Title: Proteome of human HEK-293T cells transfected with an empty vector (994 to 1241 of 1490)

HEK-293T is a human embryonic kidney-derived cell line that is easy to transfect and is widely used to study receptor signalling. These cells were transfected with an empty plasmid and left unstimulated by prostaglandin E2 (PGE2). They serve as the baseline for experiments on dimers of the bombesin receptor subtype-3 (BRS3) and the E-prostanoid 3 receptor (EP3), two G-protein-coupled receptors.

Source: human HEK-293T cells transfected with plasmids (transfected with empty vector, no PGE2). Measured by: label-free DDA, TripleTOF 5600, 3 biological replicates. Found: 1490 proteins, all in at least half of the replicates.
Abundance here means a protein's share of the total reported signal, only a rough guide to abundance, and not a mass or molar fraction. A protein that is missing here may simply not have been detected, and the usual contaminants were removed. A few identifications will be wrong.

994. NDUFA5 NADH dehydrogenase [ubiquinone] 1 alpha subcomplex subunit 5 [Q16718] | 74 ppm
995. RCN2 Reticulocalbin-2 [Q14257] | 73 ppm
996. NHERF1 Na(+)/H(+) exchange regulatory cofactor NHE-RF1 [O14745] | 73 ppm
997. CIAPIN1 Anamorsin [Q6FI81] | 72 ppm
998. KRT18 Keratin, type I cytoskeletal 18 [P05783] | 72 ppm
999. KLC1 Kinesin light chain 1 [Q07866] | 72 ppm
1000. PPP1CC Serine/threonine-protein phosphatase PP1-gamma catalytic subunit [P36873] | 71 ppm
1001. RANBP3 Ran-binding protein 3 [Q9H6Z4] | 71 ppm
1002. TSN Translin [Q15631] | 71 ppm
1003. EIF4A2 Eukaryotic initiation factor 4A-II [Q14240] | 71 ppm
1004. PRPF40A Pre-mRNA-processing factor 40 homolog A [O75400] | 71 ppm
1005. SEC13 Protein SEC13 homolog [P55735] | 70 ppm
1006. GCN1 Stalled ribosome sensor GCN1 [Q92616] | 70 ppm
1007. TIAL1 Nucleolysin TIAR [Q01085] | 70 ppm
1008. WDR12 Ribosome biogenesis protein WDR12 [Q9GZL7] | 70 ppm
1009. NDUFA13 NADH dehydrogenase [ubiquinone] 1 alpha subcomplex subunit 13 [Q9P0J0] | 70 ppm
1010. DPYSL2 Dihydropyrimidinase-related protein 2 [Q16555] | 70 ppm, found in 2 of 3
1011. METAP2 Methionine aminopeptidase 2 [P50579] | 70 ppm
1012. TUBG1/TUBG2 Tubulin gamma-1 chain [P23258] | 69 ppm
1013. CPSF7 Cleavage and polyadenylation specificity factor subunit 7 [Q8N684] | 69 ppm
1014. ATOX1 Copper transport protein ATOX1 [O00244] | 69 ppm
1015. NAPA Alpha-soluble NSF attachment protein [P54920] | 69 ppm
1016. LSM8 U6 snRNA-associated Sm-like protein LSm8 [O95777] | 69 ppm
1017. PGAM5 Serine/threonine-protein phosphatase PGAM5, mitochondrial [Q96HS1] | 68 ppm
1018. AP1B1 AP-1 complex subunit beta-1 [Q10567] | 68 ppm
1019. ACTN1 Alpha-actinin-1 [P12814] | 68 ppm
1020. RPRD1B Regulation of nuclear pre-mRNA domain-containing protein 1B [Q9NQG5] | 68 ppm
1021. IGF2BP3 Insulin-like growth factor 2 mRNA-binding protein 3 [O00425] | 67 ppm
1022. CHCHD3 MICOS complex subunit MIC19 [Q9NX63] | 67 ppm, found in 2 of 3
1023. PTPA Serine/threonine-protein phosphatase 2A activator [Q15257] | 67 ppm
1024. AGK Acylglycerol kinase, mitochondrial [Q53H12] | 66 ppm
1025. TOMM40 Mitochondrial import receptor subunit TOM40 homolog [O96008] | 66 ppm, found in 2 of 3
1026. PPA2 Inorganic pyrophosphatase 2, mitochondrial [Q9H2U2] | 66 ppm, found in 2 of 3
1027. USP7 Ubiquitin carboxyl-terminal hydrolase 7 [Q93009] | 66 ppm, found in 2 of 3
1028. LSM2 U6 snRNA-associated Sm-like protein LSm2 [Q9Y333] | 66 ppm
1029. PRPF4 U4/U6 small nuclear ribonucleoprotein Prp4 [O43172] | 66 ppm
1030. CELF1 CUGBP Elav-like family member 1 [Q92879] | 66 ppm
1031. RPF2 Ribosome production factor 2 homolog [Q9H7B2] | 66 ppm
1032. GRHPR Glyoxylate reductase/hydroxypyruvate reductase [Q9UBQ7] | 65 ppm
1033. EBNA1BP2 Probable rRNA-processing protein EBP2 [Q99848] | 65 ppm
1034. CLINT1 Clathrin interactor 1 [Q14677] | 65 ppm
1035. BZW2 eIF5-mimic protein 1 [Q9Y6E2] | 65 ppm
1036. FKBP10 Peptidyl-prolyl cis-trans isomerase FKBP10 [Q96AY3] | 64 ppm
1037. CHTOP Chromatin target of PRMT1 protein [Q9Y3Y2] | 64 ppm
1038. TOP2B DNA topoisomerase 2-beta [Q02880] | 64 ppm
1039. COPS3 COP9 signalosome complex subunit 3 [Q9UNS2] | 64 ppm
1040. CARHSP1 Calcium-regulated heat-stable protein 1 [Q9Y2V2] | 64 ppm
1041. HMGN5 High mobility group nucleosome-binding domain-containing protein 5 [P82970] | 63 ppm
1042. MAP1LC3B2/MAP1LC3B/MAP1LC3A Microtubule-associated protein 1 light chain 3 beta 2 [A6NCE7] | 63 ppm
1043. EXOSC2 Exosome complex component RRP4 [Q13868] | 63 ppm
1044. ARL3 ADP-ribosylation factor-like protein 3 [P36405] | 63 ppm
1045. IDH2 Isocitrate dehydrogenase [NADP], mitochondrial [P48735] | 63 ppm
1046. NDUFS2 NADH dehydrogenase [ubiquinone] iron-sulfur protein 2, mitochondrial [O75306] | 63 ppm
1047. VPS29 Vacuolar protein sorting-associated protein 29 [Q9UBQ0] | 62 ppm, found in 2 of 3
1048. HSDL2 Hydroxysteroid dehydrogenase-like protein 2 [Q6YN16] | 62 ppm
1049. CHERP Calcium homeostasis endoplasmic reticulum protein [Q8IWX8] | 62 ppm
1050. HUWE1 E3 ubiquitin-protein ligase HUWE1 [Q7Z6Z7] | 62 ppm
1051. ME2 NAD-dependent malic enzyme, mitochondrial [P23368] | 62 ppm
1052. RRS1 Ribosome biogenesis regulatory protein homolog [Q15050] | 62 ppm
1053. SF3B4 Splicing factor 3B subunit 4 [Q15427] | 62 ppm
1054. EXOSC4 Exosome complex component RRP41 [Q9NPD3] | 61 ppm
1055. DPY30 Protein dpy-30 homolog [Q9C005] | 61 ppm
1056. UBXN1 UBX domain-containing protein 1 [Q04323] | 61 ppm, found in 2 of 3
1057. AAMP Angio-associated migratory cell protein [Q13685] | 61 ppm
1058. TXNL1 Thioredoxin-like protein 1 [O43396] | 61 ppm
1059. TAF15 TATA-binding protein-associated factor 2N [Q92804] | 61 ppm
1060. TMED10 Transmembrane emp24 domain-containing protein 10 [P49755] | 60 ppm, found in 2 of 3
1061. NDUFA4 Cytochrome c oxidase subunit NDUFA4 [O00483] | 60 ppm
1062. RRM2 Ribonucleoside-diphosphate reductase subunit M2 [P31350] | 60 ppm
1063. SH3BGRL Adapter SH3BGRL [O75368] | 60 ppm
1064. STK26/STK25 Serine/threonine-protein kinase 26 [Q9P289] | 60 ppm
1065. ATXN2L Ataxin-2-like protein [Q8WWM7] | 60 ppm
1066. ATXN10 Ataxin-10 [Q9UBB4] | 59 ppm
1067. NDUFB10 NADH dehydrogenase [ubiquinone] 1 beta subcomplex subunit 10 [O96000] | 59 ppm
1068. RAB1B/RAB1C/RAB1A Ras-related protein Rab-1B [Q9H0U4] | 59 ppm, found in 2 of 3
1069. MSH6 DNA mismatch repair protein Msh6 [P52701] | 59 ppm
1070. VRK1 Serine/threonine-protein kinase VRK1 [Q99986] | 59 ppm, found in 2 of 3
1071. NHP2 H/ACA ribonucleoprotein complex subunit 2 [Q9NX24] | 59 ppm
1072. ATP5MF ATP synthase F(0) complex subunit f, mitochondrial [P56134] | 58 ppm
1073. LETM1 Mitochondrial proton/calcium exchanger protein [O95202] | 58 ppm, found in 2 of 3
1074. SRPK1 SRSF protein kinase 1 [Q96SB4] | 58 ppm
1075. STUB1 E3 ubiquitin-protein ligase CHIP [Q9UNE7] | 58 ppm
1076. PLRG1 Pleiotropic regulator 1 [O43660] | 58 ppm
1077. TSR1 Pre-rRNA-processing protein TSR1 homolog [Q2NL82] | 58 ppm, found in 2 of 3
1078. PCNP PEST proteolytic signal-containing nuclear protein [Q8WW12] | 58 ppm, found in 2 of 3
1079. SKP1 S-phase kinase-associated protein 1 [P63208] | 58 ppm
1080. IK Protein Red [Q13123] | 58 ppm
1081. ECH1 Delta(3,5)-Delta(2,4)-dienoyl-CoA isomerase, mitochondrial [Q13011] | 57 ppm
1082. BCAS2 Pre-mRNA-splicing factor SPF27 [O75934] | 57 ppm, found in 2 of 3
1083. FAM136A Protein FAM136A [Q96C01] | 57 ppm
1084. CARM1 Histone-arginine methyltransferase CARM1 [Q86X55] | 57 ppm
1085. HINT2 Adenosine 5'-monophosphoramidase HINT2 [Q9BX68] | 56 ppm
1086. SNX6 Sorting nexin-6 [Q9UNH7] | 56 ppm
1087. UBE2T Ubiquitin-conjugating enzyme E2 T [Q9NPD8] | 56 ppm, found in 2 of 3
1088. GLA Alpha-galactosidase A [P06280] | 56 ppm, found in 2 of 3
1089. PGP Glycerol-3-phosphate phosphatase [A6NDG6] | 56 ppm
1090. RANBP2 E3 SUMO-protein ligase RanBP2 [P49792] | 56 ppm
1091. SLC25A13 Electrogenic aspartate/glutamate antiporter SLC25A13, mitochondrial [Q9UJS0] | 56 ppm
1092. NDUFV1 NADH dehydrogenase [ubiquinone] flavoprotein 1, mitochondrial [P49821] | 56 ppm
1093. PFN2 Profilin-2 [P35080] | 56 ppm
1094. NUP155 Nuclear pore complex protein Nup155 [O75694] | 56 ppm
1095. UBE2O (E3-independent) E2 ubiquitin-conjugating enzyme [Q9C0C9] | 55 ppm
1096. RAP1B/RAP1BL/RAP1A Ras-related protein Rap-1b [P61224] | 55 ppm, found in 2 of 3
1097. SLC25A11 Mitochondrial 2-oxoglutarate/malate carrier protein [Q02978] | 55 ppm, found in 2 of 3
1098. UQCRH Cytochrome b-c1 complex subunit 6, mitochondrial [P07919] | 54 ppm
1099. CLEC3B Tetranectin [P05452] | 54 ppm
1100. PMPCB Mitochondrial-processing peptidase subunit beta [O75439] | 54 ppm
1101. NCAPH Condensin complex subunit 2 [Q15003] | 54 ppm, found in 2 of 3
1102. MRPS7 Small ribosomal subunit protein uS7m [Q9Y2R9] | 54 ppm, found in 2 of 3
1103. SYAP1 Synapse-associated protein 1 [Q96A49] | 54 ppm
1104. NEDD8 Ubiquitin-like protein NEDD8 [Q15843] | 54 ppm, found in 2 of 3
1105. UBTF Nucleolar transcription factor 1 [P17480] | 54 ppm, found in 2 of 3
1106. SNX12 Sorting nexin-12 [Q9UMY4] | 54 ppm
1107. SH3GL1 Endophilin-A2 [Q99961] | 54 ppm
1108. PFDN6 Prefoldin subunit 6 [O15212] | 54 ppm
1109. PPIL4 Peptidyl-prolyl cis-trans isomerase-like 4 [Q8WUA2] | 53 ppm
1110. IRS4 Insulin receptor substrate 4 [O14654] | 53 ppm
1111. FAM162A Protein FAM162A [Q96A26] | 52 ppm, found in 2 of 3
1112. RPRD1A Regulation of nuclear pre-mRNA domain-containing protein 1A [Q96P16] | 52 ppm, found in 2 of 3
1113. DCTN1 Dynactin subunit 1 [Q14203] | 52 ppm
1114. HDGFL2 Hepatoma-derived growth factor-related protein 2 [Q7Z4V5] | 52 ppm
1115. PCBD1 Pterin-4-alpha-carbinolamine dehydratase [P61457] | 52 ppm, found in 2 of 3
1116. NT5DC1 5'-nucleotidase domain-containing protein 1 [Q5TFE4] | 52 ppm
1117. BAG2 BAG family molecular chaperone regulator 2 [O95816] | 51 ppm
1118. KPNA3 Importin subunit alpha-4 [O00505] | 51 ppm, found in 2 of 3
1119. NENF Neudesin [Q9UMX5] | 51 ppm, found in 2 of 3
1120. TIMM8B Mitochondrial import inner membrane translocase subunit Tim8 B [Q9Y5J9] | 50 ppm
1121. SAMHD1 Deoxynucleoside triphosphate triphosphohydrolase SAMHD1 [Q9Y3Z3] | 50 ppm, found in 2 of 3
1122. SRSF5 Serine/arginine-rich splicing factor 5 [Q13243] | 50 ppm, found in 2 of 3
1123. ERO1A ERO1-like protein alpha [Q96HE7] | 50 ppm, found in 2 of 3
1124. RIDA 2-iminobutanoate/2-iminopropanoate deaminase [P52758] | 50 ppm
1125. STT3A Dolichyl-diphosphooligosaccharide--protein glycosyltransferase subunit STT3A [P46977] | 50 ppm, found in 2 of 3
1126. PSME2 Proteasome activator complex subunit 2 [Q9UL46] | 50 ppm
1127. PTPN1 Tyrosine-protein phosphatase non-receptor type 1 [P18031] | 50 ppm
1128. RTN3 Reticulon-3 [O95197] | 50 ppm, found in 2 of 3
1129. TACO1 Translational activator of cytochrome c oxidase 1 [Q9BSH4] | 50 ppm, found in 2 of 3
1130. HDDC2 5'-deoxynucleotidase HDDC2 [Q7Z4H3] | 50 ppm
1131. CAPZA2 F-actin-capping protein subunit alpha-2 [P47755] | 49 ppm
1132. COPS5 COP9 signalosome complex subunit 5 [Q92905] | 49 ppm, found in 2 of 3
1133. ITPA Inosine triphosphate pyrophosphatase [Q9BY32] | 49 ppm
1134. NOMO3/NOMO1/NOMO2 BOS complex subunit NOMO3 [P69849] | 49 ppm
1135. CAB39 Calcium-binding protein 39 [Q9Y376] | 49 ppm
1136. HP1BP3 Heterochromatin protein 1-binding protein 3 [Q5SSJ5] | 48 ppm, found in 2 of 3
1137. S100A13 Protein S100-A13 [Q99584] | 48 ppm
1138. ADISSP Adipose-secreted signaling protein [Q9GZN8] | 48 ppm
1139. PPP5C Serine/threonine-protein phosphatase 5 [P53041] | 48 ppm
1140. TWF2 Twinfilin-2 [Q6IBS0] | 48 ppm, found in 2 of 3
1141. MYL1/MYL3 Myosin light chain 1/3, skeletal muscle isoform [P05976] | 48 ppm
1142. SH3GLB1 Endophilin-B1 [Q9Y371] | 48 ppm
1143. TLE3/TLE2 Transducin-like enhancer protein 3 [Q04726] | 48 ppm, found in 2 of 3
1144. KYAT3 Kynurenine--oxoglutarate transaminase 3 [Q6YP21] | 48 ppm
1145. FAM98A Protein FAM98A [Q8NCA5] | 48 ppm, found in 2 of 3
1146. SLC1A5 Neutral amino acid transporter B(0) [Q15758] | 48 ppm, found in 2 of 3
1147. AKR7A2 Aflatoxin B1 aldehyde reductase member 2 [O43488] | 48 ppm, found in 2 of 3
1148. TXNRD1 Thioredoxin reductase 1, cytoplasmic [Q16881] | 47 ppm
1149. CUL4B Cullin-4B [Q13620] | 47 ppm, found in 2 of 3
1150. BYSL Bystin [Q13895] | 47 ppm
1151. UNC45A Protein unc-45 homolog A [Q9H3U1] | 47 ppm, found in 2 of 3
1152. DHFR Dihydrofolate reductase [P00374] | 47 ppm, found in 2 of 3
1153. RBM34 RNA-binding protein 34 [P42696] | 47 ppm
1154. UQCRFS1 Cytochrome b-c1 complex subunit Rieske, mitochondrial [P47985] | 46 ppm
1155. COTL1 Coactosin-like protein [Q14019] | 46 ppm
1156. SEPTIN11 Septin-11 [Q9NVA2] | 46 ppm, found in 2 of 3
1157. CCDC47 PAT complex subunit CCDC47 [Q96A33] | 46 ppm, found in 2 of 3
1158. TUBB4A Tubulin beta-4A chain [P04350] | 46 ppm
1159. KTN1 Kinectin [Q86UP2] | 46 ppm
1160. THOC2 THO complex subunit 2 [Q8NI27] | 46 ppm
1161. MYH14 Myosin-14 [Q7Z406] | 46 ppm, found in 2 of 3
1162. NDUFS8 NADH dehydrogenase [ubiquinone] iron-sulfur protein 8, mitochondrial [O00217] | 46 ppm
1163. UBE2S Ubiquitin-conjugating enzyme E2 S [Q16763] | 45 ppm
1164. TRIP13 Pachytene checkpoint protein 2 homolog [Q15645] | 45 ppm, found in 2 of 3
1165. CPSF3 Cleavage and polyadenylation specificity factor subunit 3 [Q9UKF6] | 45 ppm
1166. CLTB Clathrin light chain B [P09497] | 45 ppm
1167. NCBP1 Nuclear cap-binding protein subunit 1 [Q09161] | 45 ppm, found in 2 of 3
1168. TMX1 Thioredoxin-related transmembrane protein 1 [Q9H3N1] | 45 ppm, found in 2 of 3
1169. PDE12 2',5'-phosphodiesterase 12 [Q6L8Q7] | 45 ppm
1170. THOP1 Thimet oligopeptidase [P52888] | 45 ppm, found in 2 of 3
1171. PFKL ATP-dependent 6-phosphofructokinase, liver type [P17858] | 44 ppm, found in 2 of 3
1172. UROD Uroporphyrinogen decarboxylase [P06132] | 44 ppm
1173. SNX5 Sorting nexin-5 [Q9Y5X3] | 44 ppm
1174. GRIA1/GRIA2/GRIA3 Glutamate receptor 1 [P42261] | 44 ppm, found in 2 of 3
1175. NIP7 60S ribosome subunit biogenesis protein NIP7 homolog [Q9Y221] | 44 ppm
1176. PRPF3 U4/U6 small nuclear ribonucleoprotein Prp3 [O43395] | 44 ppm
1177. UFM1 Ubiquitin-fold modifier 1 [P61960] | 44 ppm
1178. COPS6 COP9 signalosome complex subunit 6 [Q7L5N1] | 44 ppm
1179. DIABLO Diablo IAP-binding mitochondrial protein [Q9NR28] | 44 ppm, found in 2 of 3
1180. RFC4 Replication factor C subunit 4 [P35249] | 43 ppm, found in 2 of 3
1181. CHCHD2/CHCHD2P9 Coiled-coil-helix-coiled-coil-helix domain-containing protein 2 [Q9Y6H1] | 43 ppm
1182. UAP1 UDP-N-acetylhexosamine pyrophosphorylase [Q16222] | 43 ppm
1183. NOC2L Nucleolar complex protein 2 homolog [Q9Y3T9] | 43 ppm, found in 2 of 3
1184. SEH1L Nucleoporin SEH1 [Q96EE3] | 43 ppm
1185. DNAJC9 DnaJ homolog subfamily C member 9 [Q8WXX5] | 43 ppm, found in 2 of 3
1186. SUCLG1 Succinate--CoA ligase [ADP/GDP-forming] subunit alpha, mitochondrial [P53597] | 43 ppm, found in 2 of 3
1187. RBM17 Splicing factor 45 [Q96I25] | 43 ppm
1188. RPL7L1 Ribosomal protein uL30-like [Q6DKI1] | 43 ppm
1189. NIFK MKI67 FHA domain-interacting nucleolar phosphoprotein [Q9BYG3] | 43 ppm
1190. MRPS9 Small ribosomal subunit protein uS9m [P82933] | 42 ppm
1191. GSTM2 Glutathione S-transferase Mu 2 [P28161] | 42 ppm
1192. PRP4K Serine/threonine-protein kinase PRP4 homolog [Q13523] | 42 ppm
1193. DDX27 Probable ATP-dependent RNA helicase DDX27 [Q96GQ7] | 42 ppm
1194. PITPNA Phosphatidylinositol transfer protein alpha isoform [Q00169] | 42 ppm, found in 2 of 3
1195. AP3B1 AP-3 complex subunit beta-1 [O00203] | 42 ppm
1196. AP1G1 AP-1 complex subunit gamma-1 [O43747] | 42 ppm
1197. PEA15 Astrocytic phosphoprotein PEA-15 [Q15121] | 42 ppm
1198. PHPT1 14 kDa phosphohistidine phosphatase [Q9NRX4] | 41 ppm, found in 2 of 3
1199. ENY2 Transcription and mRNA export factor ENY2 [Q9NPA8] | 41 ppm, found in 2 of 3
1200. TMED9 Transmembrane emp24 domain-containing protein 9 [Q9BVK6] | 41 ppm, found in 2 of 3
1201. CCDC86 Coiled-coil domain-containing protein 86 [Q9H6F5] | 41 ppm, found in 2 of 3
1202. PEF1 Peflin [Q9UBV8] | 41 ppm
1203. SDCBP Syntenin-1 [O00560] | 41 ppm, found in 2 of 3
1204. FAF2 FAS-associated factor 2 [Q96CS3] | 41 ppm, found in 2 of 3
1205. USO1 General vesicular transport factor p115 [O60763] | 41 ppm, found in 2 of 3
1206. DRAP1 Dr1-associated corepressor [Q14919] | 41 ppm
1207. NUP62 Nuclear pore glycoprotein p62 [P37198] | 41 ppm
1208. PPIL1 Peptidyl-prolyl cis-trans isomerase-like 1 [Q9Y3C6] | 41 ppm, found in 2 of 3
1209. ADRM1 Proteasomal ubiquitin receptor ADRM1 [Q16186] | 41 ppm
1210. MYCBP c-Myc-binding protein [Q99417] | 40 ppm
1211. EMC7 Endoplasmic reticulum membrane protein complex subunit 7 [Q9NPA0] | 40 ppm, found in 2 of 3
1212. MTREX Exosome RNA helicase MTR4 [P42285] | 40 ppm, found in 2 of 3
1213. PICALM Phosphatidylinositol-binding clathrin assembly protein [Q13492] | 40 ppm
1214. PLIN3 Perilipin-3 [O60664] | 40 ppm
1215. CBX1 Chromobox protein homolog 1 [P83916] | 40 ppm
1216. RBM26 RNA-binding protein 26 [Q5T8P6] | 40 ppm, found in 2 of 3
1217. UBFD1 Ubiquitin domain-containing protein UBFD1 [O14562] | 40 ppm, found in 2 of 3
1218. LONP1 Lon protease homolog, mitochondrial [P36776] | 40 ppm, found in 2 of 3
1219. NPC2 NPC intracellular cholesterol transporter 2 [P61916] | 40 ppm, found in 2 of 3
1220. NDUFV2 NADH dehydrogenase [ubiquinone] flavoprotein 2, mitochondrial [P19404] | 40 ppm
1221. U2SURP U2 snRNP-associated SURP motif-containing protein [O15042] | 39 ppm, found in 2 of 3
1222. CORO1B Coronin-1B [Q9BR76] | 39 ppm
1223. SORD Sorbitol dehydrogenase [Q00796] | 39 ppm
1224. ATP5MK ATP synthase F(0) complex subunit k, mitochondrial [Q96IX5] | 39 ppm, found in 2 of 3
1225. CRK Adapter molecule crk [P46108] | 39 ppm
1226. CAPNS1 Calpain small subunit 1 [P04632] | 39 ppm
1227. TTC4 Tetratricopeptide repeat protein 4 [O95801] | 39 ppm, found in 2 of 3
1228. PYGB Glycogen phosphorylase, brain form [P11216] | 39 ppm
1229. EXOSC9 Exosome complex component RRP45 [Q06265] | 38 ppm, found in 2 of 3
1230. ERLIN2 Erlin-2 [O94905] | 38 ppm, found in 2 of 3
1231. PFDN1 Prefoldin subunit 1 [O60925] | 38 ppm, found in 2 of 3
1232. EDC4 Enhancer of mRNA-decapping protein 4 [Q6P2E9] | 38 ppm
1233. BRD2 Bromodomain-containing protein 2 [P25440] | 38 ppm, found in 2 of 3
1234. SUPT5H Transcription elongation factor SPT5 [O00267] | 38 ppm, found in 2 of 3
1235. PLPBP Pyridoxal phosphate homeostasis protein [O94903] | 37 ppm, found in 2 of 3
1236. ENSA Alpha-endosulfine [O43768] | 37 ppm, found in 2 of 3
1237. MRPS23 Small ribosomal subunit protein mS23 [Q9Y3D9] | 37 ppm, found in 2 of 3
1238. SAP18 Histone deacetylase complex subunit SAP18 [O00422] | 37 ppm, found in 2 of 3
1239. POLR2H DNA-directed RNA polymerases I, II, and III subunit RPABC3 [P52434] | 37 ppm
1240. RBM22 Pre-mRNA-splicing factor RBM22 [Q9NW64] | 37 ppm
1241. MIX23 Protein MIX23 [Q4VC31] | 37 ppm, found in 2 of 3